**Rattus norvegicus Angptl3 (Angiopoietin-like 3)**

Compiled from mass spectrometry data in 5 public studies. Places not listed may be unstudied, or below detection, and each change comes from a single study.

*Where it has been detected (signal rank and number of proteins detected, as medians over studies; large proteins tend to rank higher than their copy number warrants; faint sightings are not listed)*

- glomerulus: no. 1700 of 6200 (1 study)
- liver: no. 2800 of 5900 (2 studies, 2000 to 3600)
- kidney: no. 4600 of 7600 (2 studies, 4100 to 5100)

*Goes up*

- 3 h after oleic acid vs before treatment [lung tissue of rats]: 2.7× (n=3)
- 6 h after oleic acid vs before treatment [lung tissue of rats]: 1.9× (n=3)
- 24 h after oleic acid vs before treatment [lung tissue of rats]: 1.7× (n=3)

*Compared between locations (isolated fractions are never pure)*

- tubules vs glomeruli, after ex vivo perifusion [Rattus norvegicus]: 10× lower (n=3)